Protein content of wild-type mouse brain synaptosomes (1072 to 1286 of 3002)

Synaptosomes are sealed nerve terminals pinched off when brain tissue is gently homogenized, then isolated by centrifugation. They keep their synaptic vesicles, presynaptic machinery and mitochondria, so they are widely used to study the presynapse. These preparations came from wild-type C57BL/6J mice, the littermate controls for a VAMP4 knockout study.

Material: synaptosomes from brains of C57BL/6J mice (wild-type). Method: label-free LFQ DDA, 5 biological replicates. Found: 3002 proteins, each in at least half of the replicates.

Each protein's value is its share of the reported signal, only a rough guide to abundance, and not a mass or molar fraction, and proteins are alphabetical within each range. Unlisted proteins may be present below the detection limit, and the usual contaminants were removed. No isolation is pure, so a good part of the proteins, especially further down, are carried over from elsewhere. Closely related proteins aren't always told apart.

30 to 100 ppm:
gene_name	description	usual_location
Abhd16a	Phosphatidylserine lipase ABHD16A	membrane
Abi2	Abl interactor 2	cell projection and lamellipodium
Ablim1	Actin-binding LIM protein 1	cytoplasm and cytoskeleton
Ablim2	Actin-binding LIM protein 2	cytoplasm
Acaa1a/Acaa1b	3-ketoacyl-CoA thiolase A, peroxisomal	peroxisome
Acadsb	Short/branched chain specific acyl-CoA dehydrogenase, mitochondrial	mitochondrion
Aco1	Cytoplasmic aconitate hydratase	cytoplasm and cytosol
Acot2	Acyl-coenzyme A thioesterase 2, mitochondrial	mitochondrion
Actbl2	Beta-actin-like protein 2	cytoplasm and cytoskeleton
Actr3b	Actin-related protein 3B	cytoplasm and cytoskeleton
Adam11	Disintegrin and metalloproteinase domain-containing protein 11	presynaptic cell membrane and perikaryon
Adcy9	Adenylate cyclase type 9	cell membrane
Adgrb1	Adhesion G protein-coupled receptor B1	cell membrane and cell projection
Adgrl3	Adhesion G protein-coupled receptor L3	cell membrane and postsynaptic cell membrane
Agap3	Arf-GAP with GTPase, ANK repeat and PH domain-containing protein 3	cytoplasm
Akr7a2	Aflatoxin B1 aldehyde reductase member 2	mitochondrion and Golgi
Alb	Albumin	secreted
Aldh9a1	4-trimethylaminobutyraldehyde dehydrogenase	cytoplasm and cytosol
Alg2	Alpha-1,3/1,6-mannosyltransferase ALG2	endoplasmic reticulum
Ank1	Ankyrin-1	cytoplasm and cytoskeleton
Ap1g1	AP-1 complex subunit gamma-1	Golgi and cytoplasmic vesicle
Apmap	Adipocyte plasma membrane-associated protein	membrane
Apoe	Apolipoprotein E	secreted and extracellular space
App	Amyloid-beta precursor protein	cell membrane and membrane
Arf6	ADP-ribosylation factor 6	cytoplasm and cytosol
Arfip2	Arfaptin-2	Golgi
Arhgef2	Rho guanine nucleotide exchange factor 2	cytoplasm and cytoskeleton
Arhgef7	Rho guanine nucleotide exchange factor 7	cell junction and focal adhesion
Armc1	Armadillo repeat-containing protein 1	cytoplasm and mitochondrion
Arpc5	Actin-related protein 2/3 complex subunit 5	cytoplasm and cytoskeleton
Asah1	Acid ceramidase	lysosome and secreted
Ass1	Argininosuccinate synthase	cytoplasm and cytosol
Atic	Bifunctional purine biosynthesis protein ATIC	cytoplasm and cytosol
Atp6ap1	V-type proton ATPase subunit S1	endoplasmic reticulum and cytoplasmic vesicle
Bcat1	Branched-chain-amino-acid aminotransferase, cytosolic	cytoplasm
Bcs1l	Mitochondrial chaperone BCS1	mitochondrion
Cab39	Calcium-binding protein 39	cytoplasm
Cacna1e	Voltage-dependent R-type calcium channel subunit alpha-1E	membrane
Cacna2d2	Voltage-dependent calcium channel subunit alpha-2/delta-2	membrane
Camk1d	Calcium/calmodulin-dependent protein kinase type 1D	cytoplasm and nucleus
Capn5	Calpain-5	
Cd82	CD82 antigen	cell membrane and cytoplasmic vesicle
Cdc37	Hsp90 co-chaperone Cdc37	cytoplasm
Cdh13	Cadherin-13	cell membrane and cytoplasm
Cep170	Centrosomal protein of 170 kDa	cytoplasm and cytoskeleton
Chordc1	Cysteine and histidine-rich domain-containing protein 1	
Clpp	ATP-dependent Clp protease proteolytic subunit, mitochondrial	mitochondrion
Clu	Clusterin	secreted and nucleus
Clybl	Citramalyl-CoA lyase, mitochondrial	mitochondrion
Cnksr2	Connector enhancer of kinase suppressor of ras 2	cytoplasm and membrane
Cntn4	Contactin-4	cell membrane and secreted
Cops2	COP9 signalosome complex subunit 2	cytoplasm and nucleus
Cops3	COP9 signalosome complex subunit 3	cytoplasm and nucleus
Csnk2a2	Casein kinase II subunit alpha'	nucleus and cytoplasm
Cstb	Cystatin-B	cytoplasm
Ctnnd1	Catenin delta-1	cell junction and adherens junction
Cyp46a1	Cholesterol 24-hydroxylase	endoplasmic reticulum and microsome membrane
Ddx3x/D1Pas1	ATP-dependent RNA helicase DDX3X	cell membrane and nucleus
Decr1	2,4-dienoyl-CoA reductase [(3E)-enoyl-CoA-producing], mitochondrial	mitochondrion
Dgkb	Diacylglycerol kinase beta	postsynaptic cell membrane and cell membrane
Dlgap1	Disks large-associated protein 1	cell membrane and postsynaptic density
Dmtn	Dematin	cytoplasm and cytosol
Dync1li2	Cytoplasmic dynein 1 light intermediate chain 2	cytoplasm and cytoskeleton
Efr3b	Protein EFR3 homolog B	cell membrane and cytoplasm
Ehd1	EH domain-containing protein 1	recycling endosome membrane and early endosome membrane
Eif4a2	Eukaryotic initiation factor 4A-II	
Eif4h	Eukaryotic translation initiation factor 4H	cytoplasm and perinuclear region
Eloc	Elongin-C	nucleus
Endod1	Endonuclease domain-containing 1 protein	secreted
Eps15l1	Epidermal growth factor receptor substrate 15-like 1	cell membrane and nucleus
Ezr	Ezrin	apical cell membrane and cell projection
Fabp7	Fatty acid-binding protein, brain	cytoplasm
Fahd1	Oxaloacetate tautomerase FAHD1, mitochondrial	mitochondrion and cytoplasm
Fam136a	Protein FAM136A	
Fbxo41	F-box only protein 41	
Fermt2	Fermitin family homolog 2	cytoplasm and cell cortex
Fis1	Mitochondrial fission 1 protein	mitochondrion and peroxisome
Fsd1	Fibronectin type III and SPRY domain-containing protein 1	cytoplasm and cytoskeleton
Fxyd6	FXYD domain-containing ion transport regulator 6	cell membrane
Gabbr1	Gamma-aminobutyric acid type B receptor subunit 1	cell membrane and postsynaptic cell membrane
Gars1	Glycine--tRNA ligase	cytoplasm and mitochondrion
Gcdh	Glutaryl-CoA dehydrogenase, mitochondrial	mitochondrion
Get3	ATPase GET3	cytoplasm and endoplasmic reticulum
Gh1	Somatotropin	secreted
Glrx5	Glutaredoxin-related protein 5, mitochondrial	mitochondrion
Gltp	Glycolipid transfer protein	cytoplasm
Gnal	Guanine nucleotide-binding protein G(olf) subunit alpha	cell membrane
Gpr37l1	G-protein coupled receptor 37-like 1	cell membrane and cell projection
Gps1	COP9 signalosome complex subunit 1	cytoplasm and nucleus
Grhpr	Glyoxylate reductase/hydroxypyruvate reductase	
Grin2a	Glutamate receptor ionotropic, NMDA 2A	cell projection and dendritic spine
Grm5	Metabotropic glutamate receptor 5	cell membrane
Grpel1	GrpE protein homolog 1, mitochondrial	mitochondrion
Gsr	Glutathione reductase, mitochondrial	mitochondrion and cytoplasm
Gsta4	Glutathione S-transferase A4	cytoplasm
Gstk1	Glutathione S-transferase kappa 1	mitochondrion
Guk1	Guanylate kinase	photoreceptor inner segment and cytoplasm
Hnrnpa2b1	Heterogeneous nuclear ribonucleoproteins A2/B1	nucleus and nucleoplasm
Hnrnpa3	Heterogeneous nuclear ribonucleoprotein A3	nucleus
Hsd17b12	Very-long-chain 3-oxoacyl-CoA reductase	endoplasmic reticulum
Hspa1a/Hspa1b	Heat shock 70 kDa protein 1A	cytoplasm and nucleus
Htt	Huntingtin	cytoplasm and nucleus
Hycc2	Hyccin 2	cytoplasm and cytosol
Inpp4a	Inositol polyphosphate-4-phosphatase type I A	early endosome membrane and recycling endosome membrane
Ipo5	Importin-5	cytoplasm and nucleus
Isoc2a	Isochorismatase domain-containing protein 2A	cytoplasm and nucleus
Itpa	Inosine triphosphate pyrophosphatase	cytoplasm
Itpka	Inositol-trisphosphate 3-kinase A	cytoplasm and cytoskeleton
Kcnj10	ATP-sensitive inward rectifier potassium channel 10	membrane and basolateral cell membrane
Kctd12	BTB/POZ domain-containing protein KCTD12	presynaptic cell membrane and postsynaptic cell membrane
Llgl1	Lethal(2) giant larvae protein homolog 1	early endosome membrane and Golgi
Lrrc57	Leucine-rich repeat-containing protein 57	membrane
Lxn	Latexin	cytoplasm
Mal2	Protein MAL2	cell membrane and apical cell membrane
Mapk8ip3	C-Jun-amino-terminal kinase-interacting protein 3	cytoplasm and Golgi
Mark2	Serine/threonine-protein kinase MARK2	cell membrane and lateral cell membrane
Mecr	Enoyl-[acyl-carrier-protein] reductase, mitochondrial	mitochondrion
Micos13	MICOS complex subunit MIC13	mitochondrion
Micu3	Calcium uptake protein 3, mitochondrial	mitochondrion
Mink1	Misshapen-like kinase 1	cytoplasm and postsynaptic density
Mras	Ras-related protein M-Ras	cell membrane
Mrpl12	Large ribosomal subunit protein bL12m	mitochondrion
Mrpl2	Large ribosomal subunit protein uL2m	mitochondrion
Mrps30	Large ribosomal subunit protein mL65	mitochondrion
Mtfr1l	Mitochondrial fission regulator 1-like	mitochondrion
Mthfd1	C-1-tetrahydrofolate synthase, cytoplasmic	cytoplasm
Mtx1	Metaxin-1	mitochondrion
Nckipsd	NCK-interacting protein with SH3 domain	nucleus
Ndufaf2	NADH dehydrogenase [ubiquinone] 1 alpha subcomplex assembly factor 2	mitochondrion
Ngef	Ephexin-1	cytoplasm and membrane
Nptx1	Neuronal pentraxin-1	secreted and cytoplasmic vesicle
Nptxr	Neuronal pentraxin receptor	membrane
Nudt3	Diphosphoinositol polyphosphate phosphohydrolase 1	cytoplasm and nucleus
Pak3	Serine/threonine-protein kinase PAK 3	cytoplasm
Pde1a	Dual specificity calcium/calmodulin-dependent 3',5'-cyclic nucleotide phosphodiesterase 1A	cell projection and cilium
Pdia4	Protein disulfide-isomerase A4	endoplasmic reticulum and melanosome
Pdia6	Protein disulfide-isomerase A6	endoplasmic reticulum and cell membrane
Pdp1	[Pyruvate dehydrogenase [acetyl-transferring]]-phosphatase 1, mitochondrial	mitochondrion
Pex5l	PEX5-related protein	cytoplasm and membrane
Pgp	Glycerol-3-phosphate phosphatase	
Picalm	Phosphatidylinositol-binding clathrin assembly protein	cell membrane and membrane
Pip4k2c	Phosphatidylinositol 5-phosphate 4-kinase type-2 gamma	endoplasmic reticulum and cytoplasm
Plpbp	Pyridoxal phosphate homeostasis protein	
Plxnb1	Plexin-B1	cell membrane
Ppfia2	Liprin-alpha-2	cytoplasm and cell surface
Ppib	Peptidyl-prolyl cis-trans isomerase B	endoplasmic reticulum and melanosome
Ppif	Peptidyl-prolyl cis-trans isomerase F, mitochondrial	mitochondrion
Ppm1a	Protein phosphatase 1A	nucleus and cytoplasm
Ppme1	Protein phosphatase methylesterase 1	
Prkar1b	cAMP-dependent protein kinase type I-beta regulatory subunit	cell membrane
Prodh	Proline dehydrogenase 1, mitochondrial	mitochondrion
Prrt3	Proline-rich transmembrane protein 3	membrane
Psma4	Proteasome subunit alpha type-4	cytoplasm and nucleus
Psmb4	Proteasome subunit beta type-4	cytoplasm and nucleus
Psmb6	Proteasome subunit beta type-6	cytoplasm and nucleus
Psmc3	26S proteasome regulatory subunit 6A	cytoplasm and nucleus
Psmc4	26S proteasome regulatory subunit 6B	cytoplasm and nucleus
Psmc5	26S proteasome regulatory subunit 8	cytoplasm and nucleus
Psmc6	26S proteasome regulatory subunit 10B	cytoplasm and nucleus
Psmd1	26S proteasome non-ATPase regulatory subunit 1	
Psmd11	26S proteasome non-ATPase regulatory subunit 11	
Psmd13	26S proteasome non-ATPase regulatory subunit 13	
Psmd2	26S proteasome non-ATPase regulatory subunit 2	
Ptges2	Prostaglandin E synthase 2	Golgi and nucleus
Ptpa	Serine/threonine-protein phosphatase 2A activator	cytoplasm and nucleus
Ptpn11	Tyrosine-protein phosphatase non-receptor type 11	cytoplasm
Ptpra	Receptor-type tyrosine-protein phosphatase alpha	cell membrane and cell junction
Purb	Transcriptional regulator protein Pur-beta	nucleus
Pycr2	Pyrroline-5-carboxylate reductase 2	cytoplasm and mitochondrion
Rab21	Ras-related protein Rab-21	endoplasmic reticulum and Golgi
Rab5b	Ras-related protein Rab-5B	cell membrane and early endosome membrane
Rab6b	Ras-related protein Rab-6B	Golgi and endoplasmic reticulum
Rabep1	Rab GTPase-binding effector protein 1	cytoplasm and early endosome
Rap1b	Ras-related protein Rap-1b	cell membrane and cytoplasm
Reep5	Receptor expression-enhancing protein 5	endoplasmic reticulum and sarcoplasmic reticulum membrane
Rheb	GTP-binding protein Rheb	endomembrane system and lysosome
Rimbp2	RIMS-binding protein 2	cell membrane and synapse
Rnpep	Aminopeptidase B	secreted
Rpn2	Dolichyl-diphosphooligosaccharide--protein glycosyltransferase subunit 2	endoplasmic reticulum
Sdr39u1	Epimerase family protein SDR39U1	
Serpinb1a	Leukocyte elastase inhibitor A	secreted and cytoplasm
Shisa7	Protein shisa-7	postsynaptic density membrane
Slc1a4	Neutral amino acid transporter A	membrane and melanosome
Slc25a18	Mitochondrial glutamate carrier 2	mitochondrion
Slc27a4	Long-chain fatty acid transport protein 4	endoplasmic reticulum
Slc38a3	Sodium-coupled neutral amino acid transporter 3	cell membrane and basolateral cell membrane
Slc6a7	Sodium-dependent proline transporter	synaptic cell membrane
Slc7a14	Solute carrier family 7 member 14	lysosome
Slirp	SRA stem-loop-interacting RNA-binding protein, mitochondrial	mitochondrion and nucleus
Smap1	Stromal membrane-associated protein 1	cell membrane
Sptb	Spectrin beta chain, erythrocytic	cytoplasm and cytoskeleton
Src	Proto-oncogene tyrosine-protein kinase Src	cell membrane and mitochondrion
Stk32c	Serine/threonine-protein kinase 32C	
Stoml2	Stomatin-like protein 2, mitochondrial	cell membrane and mitochondrion
Synj2bp	Synaptojanin-2-binding protein	mitochondrion and cytoplasm
Synpr	Synaptoporin	cytoplasmic vesicle and secretory vesicle
Syt12	Synaptotagmin-12	cytoplasmic vesicle and secretory vesicle
Taldo1	Transaldolase	nucleus and cytoplasm
Tanc2	Protein TANC2	cell projection and dendritic spine
Tbc1d24	TBC1 domain family member 24	cell membrane and cytoplasm
Tecpr1	Tectonin beta-propeller repeat-containing protein 1	cytoplasmic vesicle and autophagosome membrane
Tecr	Very-long-chain enoyl-CoA reductase	endoplasmic reticulum
Tenm4	Teneurin-4	cell membrane and cell projection
Timm29	Mitochondrial import inner membrane translocase subunit Tim29	mitochondrion
Timm9	Mitochondrial import inner membrane translocase subunit Tim9	mitochondrion
Tjp1	Tight junction protein 1	cell membrane and cell junction
Tollip	Toll-interacting protein	cytoplasm and endosome
Tomm40l	Mitochondrial import receptor subunit TOM40B	mitochondrion
Tpd52	Tumor protein D52	
Tpd52l2	Tumor protein D54	
Tppp3	Tubulin polymerization-promoting protein family member 3	cytoplasm and cytoskeleton
Txn2	Thioredoxin, mitochondrial	mitochondrion
Ubxn6	UBX domain-containing protein 6	cytoplasm and cytosol
Vcan	Versican core protein	secreted and extracellular space
Vcl	Vinculin	cell membrane and cell junction